**SCO1085, Acyltransferase in Streptomyces coelicolor**

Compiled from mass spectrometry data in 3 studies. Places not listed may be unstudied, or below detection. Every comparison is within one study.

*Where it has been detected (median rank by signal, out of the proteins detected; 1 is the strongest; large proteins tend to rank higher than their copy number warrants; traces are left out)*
cultured cells	rank 1100 of 1700 (1 study)

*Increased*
strain 8H1B vs wild type [Streptomyces coelicolor colonies grown on SFM agar]: 2.5× (n=3)
strain 9H1B vs wild type [Streptomyces coelicolor colonies grown on SFM agar]: 2.5× (n=3)
atrA overexpression vs empty vector, both in scbA deletion strain, 27 h [Streptomyces coelicolor A3(2) scbA deletion strains grown on solid 79NG medium]: 2× (n=3)

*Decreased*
strain 2H1I vs wild type [Streptomyces coelicolor colonies grown on SFM agar]: 2× (n=3)